acnA-I Aconitate hydratase, Pseudomonas putida

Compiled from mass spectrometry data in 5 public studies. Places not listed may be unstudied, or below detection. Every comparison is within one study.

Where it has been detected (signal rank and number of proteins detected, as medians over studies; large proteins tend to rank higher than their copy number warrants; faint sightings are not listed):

- cultured cells [#470 of 2600 (5 studies, 390 to 840)]

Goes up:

- CRISPRi PP_0813+PP_0814+PP_0815 vs control strain [Pseudomonas putida KT2440 CRISPRi strains engineered for isoprenol production]: 1.5× (n=3)

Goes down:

- CRISPRi PP_0368+PP_0528+PP_0812 vs control strain [Pseudomonas putida KT2440 CRISPRi strains engineered for isoprenol production]: 3.5× (n=3)
- CRISPRi PP_0368+PP_0751+PP_0812 vs control strain [Pseudomonas putida KT2440 CRISPRi strains engineered for isoprenol production]: 1.9× (n=3)
- CRISPRi PP_0368+PP_0751+PP_0813 vs control strain [Pseudomonas putida KT2440 CRISPRi strains engineered for isoprenol production]: 2× (n=3)
- CRISPRi PP_0368+PP_0812+PP_0814 vs control strain [Pseudomonas putida KT2440 CRISPRi strains engineered for isoprenol production]: 1.7× (n=3); this study has 6 more such comparisons